## LYN (Tyrosine-protein kinase), Gallus gallus

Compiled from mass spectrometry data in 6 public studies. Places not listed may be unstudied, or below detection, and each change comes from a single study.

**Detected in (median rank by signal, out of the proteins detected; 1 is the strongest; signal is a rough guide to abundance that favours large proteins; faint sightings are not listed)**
- bursa of Fabricius (Gallus gallus with Reticuloendotheliosis virus); #630 of 5600 (1 study)
- DT40 cells; #2000 of 5100 (2 studies, 1700 to 2200)
- liver; #2400 of 5300 (1 study)

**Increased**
- chondrogenic micromass cultures from chicken embryonic limb bud chondroprogenitor cells | day 6 vs day 1 of chondrogenic culture | 1.6-fold (n=3)

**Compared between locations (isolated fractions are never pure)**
- Gallus gallus embryo cells | migrasomes (collagen) vs cell body | 2.9-fold higher (n=3)